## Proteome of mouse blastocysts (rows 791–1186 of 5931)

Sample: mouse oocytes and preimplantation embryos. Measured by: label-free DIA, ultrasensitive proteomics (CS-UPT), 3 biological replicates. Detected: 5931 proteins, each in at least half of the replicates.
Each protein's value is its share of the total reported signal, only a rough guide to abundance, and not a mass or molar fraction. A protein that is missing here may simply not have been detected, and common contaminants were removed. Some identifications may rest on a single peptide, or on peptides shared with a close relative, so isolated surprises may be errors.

rank	symbol	accession	abundance (%)
791	Srrt	Q99MR6	0.024
792	Rab5a	Q9CQD1	0.024
793	Aprt	P08030	0.024
794	Ap1b1	O35643	0.023
795	Eif4h	Q9WUK2	0.023
796	Gpd2	Q64521	0.023
797	Arpc1b	Q9WV32	0.023
798	Tigar	Q8BZA9	0.023
799	Btf3	Q64152	0.023
800	Tcof1	O08784	0.023
801	Skp1	Q9WTX5	0.023
802	Lbr	Q3U9G9	0.023
803	Dnaja3	Q99M87	0.023
804	Gcn1	E9PVA8	0.023
805	Naa15	Q80UM3	0.023
806	Aldh6a1	Q9EQ20	0.023
807	Rrm1	P07742	0.023
808	Sars1	P26638	0.023
809	Acaa2	Q8BWT1	0.023
810	Dnajc7	Q9QYI3	0.023
811	Cfl2	P45591	0.023
812	Map1lc3a	Q91VR7	0.023
813	Fus	P56959	0.023
814	Gars1	Q9CZD3	0.023
815	Lamp1	P11438	0.023
816	Impdh1	P50096	0.023
817	Il10rb	Q61190	0.023
818	Cdo1	P60334	0.023
819	Kifc1	Q9QWT9	0.023
820	Akr1b8	P45377	0.023
821	Gfm1	Q8K0D5	0.023
822	Ddx6	P54823	0.023
823	Cept1	Q8BGS7	0.023
824	Psap	Q61207	0.023
825	Pcnp	Q6P8I4	0.023
826	Tbca	P48428	0.023
827	Gspt2	Q149F3	0.023
828	Micos13	Q8R404	0.022
829	Ddx46	Q569Z5	0.022
830	Capn1	O35350	0.022
831	Bola2	Q8BGS2	0.022
832	Ddx27	Q921N6	0.022
833	Eif2s3x	Q9Z0N1	0.022
834	Rps24	P62849	0.022
835	Bub3	Q9WVA3	0.022
836	Polr2a	P08775	0.022
837	Rmdn3	Q3UJU9	0.022
838	Vps26a	P40336	0.022
839	Psma5	Q9Z2U1	0.022
840	Ftsj3	Q9DBE9	0.022
841	Gtf2h4	O70422	0.022
842	Uqcrq	Q9CQ69	0.022
843	Vac14	Q80WQ2	0.022
844	Snrpb/Snrpn	P27048	0.022
845	Bsg	P18572	0.022
846	Arhgap1	Q5FWK3	0.022
847	Carhsp1	Q9CR86	0.022
848	Grpel1	Q99LP6	0.022
849	Tcea1	P10711	0.022
850	Baz2a	Q91YE5	0.022
851	Cdc34	Q8CFI2	0.022
852	Bzw1	Q9CQC6	0.022
853	Psmb1	O09061	0.022
854	Psma2	P49722	0.022
855	Mprip	P97434	0.022
856	Ddx42	Q810A7	0.022
857	Ehd1	Q9WVK4	0.022
858	Atp5mg	Q9CPQ8	0.022
859	Slc25a20	Q9Z2Z6	0.021
860	Ppp1r12a	Q9DBR7	0.021
861	Cdc73	Q8JZM7	0.021
862	Copg1	Q9QZE5	0.021
863	Safb	D3YXK2	0.021
864	Hspa2	P17156	0.021
865	Srpk1	O70551	0.021
866	Smarca4	Q3TKT4	0.021
867	Preb	Q9WUQ2	0.021
868	Vars1	Q9Z1Q9	0.021
869	Wdr18	Q4VBE8	0.021
870	Eif5b	Q05D44	0.021
871	Lars1	Q8BMJ2	0.021
872	Cox5a	P12787	0.021
873	Stt3a	P46978	0.021
874	Jup	Q02257	0.021
875	Sf1	Q64213	0.021
876	Sart3	Q9JLI8	0.021
877	Gmps	Q3THK7	0.021
878	Sall4	Q8BX22	0.021
879	Snx5	Q9D8U8	0.021
880	Tax1bp3	Q9DBG9	0.021
881	Suclg1	Q9WUM5	0.021
882	Tars1	Q9D0R2	0.021
883	Ppp3cb	P48453	0.021
884	Clpx	Q9JHS4	0.021
885	Plin3	Q9DBG5	0.021
886	Trip12	G5E870	0.021
887	Nexn	Q7TPW1	0.021
888	Atp6v1h	Q8BVE3	0.021
889	Smndc1	Q8BGT7	0.021
890	Ccdc43	Q9CR29	0.021
891	Ppm1b	P36993	0.021
892	Aco1	P28271	0.021
893	Timm50	Q9D880	0.02
894	Crym	O54983	0.02
895	Rrbp1	Q99PL5	0.02
896	Rab5b	P61021	0.02
897	Ythdf2	Q91YT7	0.02
898	Glod4	Q9CPV4	0.02
899	Prpf6	Q91YR7	0.02
900	Ywhah	P68510	0.02
901	Ptbp3	Q8BHD7	0.02
902	Gbe1	Q9D6Y9	0.02
903	Sf3a3	Q9D554	0.02
904	Armc10	Q9D0L7	0.02
905	Uap1l1	Q3TW96	0.02
906	Nop58	Q6DFW4	0.02
907	Glul	P15105	0.02
908	Supt16h	Q920B9	0.02
909	Tcerg1	Q8CGF7	0.02
910	Septin7	O55131	0.02
911	Clpb	Q60649	0.02
912	Hadh	Q61425	0.02
913	Znf622	Q91VY9	0.02
914	Ugdh	O70475	0.02
915	Anxa2	P07356	0.02
916	Eci1	P42125	0.02
917	Pls1	Q3V0K9	0.02
918	Cars1	Q9ER72	0.02
919	Pdhx	Q8BKZ9	0.02
920	Celf1	P28659	0.02
921	Rpl10	Q6ZWV3	0.02
922	Acadm	P45952	0.02
923	Psma4	Q9R1P0	0.02
924	Nufip2	Q5F2E7	0.02
925	Ttc1	Q91Z38	0.02
926	Lancl1	O89112	0.02
927	Ovgp1	Q62010	0.02
928	Ppp1r7	Q3UM45	0.02
929	Ecsit	Q9QZH6	0.02
930	Diaph1	O08808	0.02
931	Prkaa1	Q5EG47	0.02
932	Myg1	Q9JK81	0.019
933	Tomm40	Q9QYA2	0.019
934	Thrap3	Q569Z6	0.019
935	Vamp7	P70280	0.019
936	Ppm1a	P49443	0.019
937	Strn	O55106	0.019
938	Gk	Q64516	0.019
939	Daglb	Q91WC9	0.019
940	Ddi2	A2ADY9	0.019
941	Eps15l1	Q60902	0.019
942	Prmt5	Q8CIG8	0.019
943	Idh3g	P70404	0.019
944	Ddx47	Q9CWX9	0.019
945	Apool	Q78IK4	0.019
946	Anxa6	P14824	0.019
947	Sgta	Q8BJU0	0.019
948	Dnm2	P39054	0.019
949	Hat1	Q8BY71	0.019
950	Acly	Q91V92	0.019
951	Trmt112	Q9DCG9	0.019
952	Tnpo1	Q8BFY9	0.019
953	Trim43b	P86448	0.019
954	Srsf10	Q9R0U0	0.019
955	Mtco2	P00405	0.019
956	Psme3	P61290	0.019
957	Ranbp2	Q9ERU9	0.019
958	Parl	Q5XJY4	0.019
959	Syt5	Q9R0N5	0.019
960	Tmem201	A2A8U2	0.019
961	Nars1	Q8BP47	0.019
962	Rnf181	Q9CY62	0.019
963	Nop2	Q922K7	0.019
964	Ctsa	P16675	0.019
965	Srsf2	Q62093	0.019
966	Lig1	P37913	0.019
967	Lactb	Q9EP89	0.019
968	Dek	Q7TNV0	0.019
969	Ptma	P26350	0.019
970	Arvcf	P98203	0.019
971	Cnot1	Q6ZQ08	0.019
972	Tdrp	Q8C5P7	0.019
973	Rrp12	Q6P5B0	0.019
974	Fkbp2	P45878	0.019
975	Oxct1	Q9D0K2	0.019
976	Anln	Q8K298	0.019
977	Hsd17b10	O08756	0.019
978	Nat10	Q8K224	0.019
979	Acot8	P58137	0.018
980	Ppp1cb	P62141	0.018
981	Wdr5	P61965	0.018
982	Pld3	O35405	0.018
983	Ap2s1	P62743	0.018
984	Adk	P55264	0.018
985	Arpc5	Q9CPW4	0.018
986	Pnn	O35691	0.018
987	Nub1	P54729	0.018
988	Atp2a2	O55143	0.018
989	Dnaaf5	B9EJR8	0.018
990	Atp6v1c1	Q9Z1G3	0.018
991	Pfn1	P62962	0.018
992	Pik3r1	P26450	0.018
993	Ass1	P16460	0.018
994	Gar1	Q9CY66	0.018
995	Rbm3	O89086	0.018
996	Bclaf1	Q8K019	0.018
997	Ncln	Q8VCM8	0.018
998	Rrp36	Q3UFY0	0.018
999	Q9D937	Q9D937	0.018
1000	Glrx3	Q9CQM9	0.018
1001	Fen1	P39749	0.018
1002	Pelp1	Q9DBD5	0.018
1003	Rbx1	P62878	0.018
1004	Plxnb2	B2RXS4	0.018
1005	Ociad1	Q9CRD0	0.018
1006	Nme2	Q01768	0.018
1007	Rraga	Q80X95	0.018
1008	Dhodh	O35435	0.018
1009	Apex1	P28352	0.018
1010	Arglu1	Q3UL36	0.018
1011	Ptgr1	Q91YR9	0.018
1012	Smpd1	Q04519	0.018
1013	Pak2	Q8CIN4	0.018
1014	Tjp1	P39447	0.018
1015	Hscb	Q8K3A0	0.018
1016	Cand2	Q6ZQ73	0.018
1017	Rpl7l1	Q9D8M4	0.018
1018	Pdxp	P60487	0.018
1019	Nipsnap1	O55125	0.018
1020	Rab27b	Q99P58	0.018
1021	U2surp	Q6NV83	0.018
1022	Tma7	Q8K003	0.018
1023	Cpsf3	Q9QXK7	0.018
1024	Vps35	Q9EQH3	0.018
1025	Wbp11	Q923D5	0.018
1026	Ssbp1	Q9CYR0	0.018
1027	Sf3b1	Q99NB9	0.018
1028	Snu13	Q9D0T1	0.017
1029	Rps6ka1	P18653	0.017
1030	Rrp9	Q91WM3	0.017
1031	Cdh1	P09803	0.017
1032	Snw1	Q9CSN1	0.017
1033	Pfas	Q5SUR0	0.017
1034	Bag6	Q9Z1R2	0.017
1035	Tmod3	Q9JHJ0	0.017
1036	Dnttip2	Q8R2M2	0.017
1037	Pitpnb	P53811	0.017
1038	Sbds	P70122	0.017
1039	Nol9	Q3TZX8	0.017
1040	Gja1	P23242	0.017
1041	Raly	Q64012	0.017
1042	Nup98	Q6PFD9	0.017
1043	Dhx15	O35286	0.017
1044	Naa35	Q6PHQ8	0.017
1045	Psmc3	O88685	0.017
1046	P4ha1	Q60715	0.017
1047	Prpsap2	Q8R574	0.017
1048	Arpc5l	Q9D898	0.017
1049	Lyrm4	Q8K215	0.017
1050	Afdn	Q9QZQ1	0.017
1051	Igf2bp3	Q9CPN8	0.017
1052	Cstf2	Q8BIQ5	0.017
1053	Smc2	Q8CG48	0.017
1054	Uck2	Q99PM9	0.017
1055	Kif23	E9Q5G3	0.017
1056	Wdr77	Q99J09	0.017
1057	Txnrd1	Q9JMH6	0.017
1058	Rab18	P35293	0.017
1059	Cgn	P59242	0.017
1060	Usp10	P52479	0.017
1061	Acad10	Q8K370	0.017
1062	Ap3b1	Q9Z1T1	0.017
1063	L2hgdh	Q91YP0	0.017
1064	Ppan	Q91YU8	0.017
1065	Wnk1	P83741	0.017
1066	Apoe	P08226	0.017
1067	Scp2	P32020	0.017
1068	Lyplal1	Q3UFF7	0.017
1069	Hdgf	P51859	0.017
1070	Gsr	P47791	0.017
1071	Acsf2	Q8VCW8	0.017
1072	Fam162a	Q9D6U8	0.017
1073	Mtx1	P47802	0.017
1074	Lamtor4	Q8CF66	0.017
1075	Chd4	Q6PDQ2	0.017
1076	Mrto4	Q9D0I8	0.017
1077	Cox6b1	P56391	0.017
1078	Ash2l	Q91X20	0.017
1079	Dnajc21	E9Q8D0	0.017
1080	Nup160	Q9Z0W3	0.017
1081	Cul4b	A2A432	0.017
1082	Igbp1	Q61249	0.017
1083	Nap1l1	P28656	0.016
1084	Psmd7	P26516	0.016
1085	Tamm41	Q3TUH1	0.016
1086	Atxn2	O70305	0.016
1087	Opa1	P58281	0.016
1088	Eif3j1	Q3UGC7	0.016
1089	Gps1	Q99LD4	0.016
1090	Ctps1	P70698	0.016
1091	Snrpd1	P62315	0.016
1092	Atad1	Q9D5T0	0.016
1093	Lasp1	Q61792	0.016
1094	Pgp	Q8CHP8	0.016
1095	Gga2	Q6P5E6	0.016
1096	Tpmt	O55060	0.016
1097	Brix1	Q9DCA5	0.016
1098	Lap3	Q9CPY7	0.016
1099	Tbl3	Q8C4J7	0.016
1100	Alyref	O08583	0.016
1101	Uchl5	Q9WUP7	0.016
1102	Ap1m1	P35585	0.016
1103	Ilf2	Q9CXY6	0.016
1104	Vps4b	P46467	0.016
1105	Micu1	Q8VCX5	0.016
1106	Ppid	Q9CR16	0.016
1107	Tktl2	Q9D4D4	0.016
1108	Polr1f	Q78WZ7	0.016
1109	Tsr1	Q5SWD9	0.016
1110	Tuba3a	P05214	0.016
1111	Pnpt1	Q8K1R3	0.016
1112	Dtymk	P97930	0.016
1113	Rps21	Q9CQR2	0.016
1114	Cfdp1	O88271	0.016
1115	Tacc3	Q9JJ11	0.016
1116	Sms	P97355	0.016
1117	Ppp1r10	Q80W00	0.016
1118	Rab1a	P62821	0.016
1119	Hmgb3	O54879	0.016
1120	Gstp1	P19157	0.016
1121	Tial1	P70318	0.016
1122	Itga6	Q61739	0.016
1123	Ctbp2	P56546	0.016
1124	Hdgfl2	Q3UMU9	0.016
1125	Stub1	Q9WUD1	0.016
1126	Gmppb	Q8BTZ7	0.016
1127	Pmpcb	Q9CXT8	0.016
1128	Txndc12	Q9CQU0	0.016
1129	Erp29	P57759	0.016
1130	Imp4	Q8VHZ7	0.016
1131	Tpp2	Q64514	0.016
1132	Ndufa13	Q9ERS2	0.016
1133	Znf496	Q5SXI5	0.016
1134	Ythdc1	E9Q5K9	0.016
1135	Ap2a1	P17426	0.016
1136	Eef1e1	Q9D1M4	0.016
1137	Sptbn1	Q62261	0.016
1138	Sae1	Q9R1T2	0.016
1139	Scfd1	Q8BRF7	0.016
1140	Uso1	Q9Z1Z0	0.016
1141	Nadk2	Q8C5H8	0.016
1142	Arpc2	Q9CVB6	0.016
1143	Numa1	E9Q7G0	0.016
1144	Gna11	P21278	0.016
1145	Naa10	Q9QY36	0.016
1146	Slx9	P58468	0.016
1147	Plec	Q9QXS1	0.016
1148	Mcmbp	Q8R3C0	0.016
1149	Tpm4	Q6IRU2	0.015
1150	Rhoa	Q9QUI0	0.015
1151	Plp2	Q9R1Q7	0.015
1152	Vcl	Q64727	0.015
1153	Pisd	Q8BSF4	0.015
1154	Smc4	Q8CG47	0.015
1155	Ezr	P26040	0.015
1156	Dcun1d5	Q9CXV9	0.015
1157	Rars2	Q3U186	0.015
1158	Thumpd1	Q99J36	0.015
1159	Qdpr	Q8BVI4	0.015
1160	Sap30bp	Q02614	0.015
1161	Cnn3	Q9DAW9	0.015
1162	Tcl1b2	P56841	0.015
1163	Phf5a	P83870	0.015
1164	Kif5b	Q61768	0.015
1165	Ddx54	Q8K4L0	0.015
1166	Ap1m2	Q9WVP1	0.015
1167	Adam10	O35598	0.015
1168	Srprb	P47758	0.015
1169	Gys1	Q9Z1E4	0.015
1170	Pfdn1	Q9CWM4	0.015
1171	Endog	O08600	0.015
1172	Ugp2	Q91ZJ5	0.015
1173	Ubl7	Q91W67	0.015
1174	Nup54	Q8BTS4	0.015
1175	Clu	Q06890	0.015
1176	Uggt1	Q6P5E4	0.015
1177	Ebp	P70245	0.015
1178	Chtop	Q9CY57	0.015
1179	Slc12a7	Q9WVL3	0.015
1180	Itpa	Q9D892	0.015
1181	Clta	O08585	0.015
1182	Sec61b	Q9CQS8	0.015
1183	H2ac21	Q64522	0.015
1184	Rnf17	Q99MV7	0.015
1185	Snx27	Q3UHD6	0.015
1186	Sptan1	P16546	0.015